Drosophila melanogaster grsm – Granny smith, isoform F [A0A0C4FEI8]

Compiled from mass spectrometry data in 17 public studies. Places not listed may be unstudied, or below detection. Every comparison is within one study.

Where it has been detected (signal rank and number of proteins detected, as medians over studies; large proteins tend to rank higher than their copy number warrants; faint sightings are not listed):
* embryo | #170 of 1600 (1 study)
* testis | #690 of 5700 (1 study)
* S2R+ cells | #660 of 4200 (1 study)
* head | #790 of 5300 (3 studies, 390 to 1100)
* whole body | #770 of 4300 (2 studies, 760 to 790)
* prepupa | #1200 of 6900 (1 study)
* larva | #1200 of 5100 (2 studies, 530 to 1900)
* flight muscle | #810 of 2200 (1 study)
* midgut | #670 of 1400 (3 studies, 380 to 740)
* male accessory gland | #1000 of 1500 (1 study)

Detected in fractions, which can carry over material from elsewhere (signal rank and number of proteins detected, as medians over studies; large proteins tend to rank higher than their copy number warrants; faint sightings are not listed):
* L2-4 cells, cytoplasm | #610 of 3300 (1 study)

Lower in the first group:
* fat body of third instar Drosophila melanogaster larvae; POLγ exonuclease-deficient mtDNA mutator vs tamas wild-type control: 1.6x (n=4)

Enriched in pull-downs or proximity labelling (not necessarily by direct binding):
* NeutrAvidin pull-downs of biotinylated proteins from fat body of Drosophila melanogaster larvae 0 h after wing imaginal disc ablation; cytosolic V5-TurboID vs lacZ without TurboID: quantified only in cytosolic V5-TurboID (n=3)

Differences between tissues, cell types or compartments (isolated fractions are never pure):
* Drosophila melanogaster; jump muscle vs flight muscle: 1.6x lower (n=2)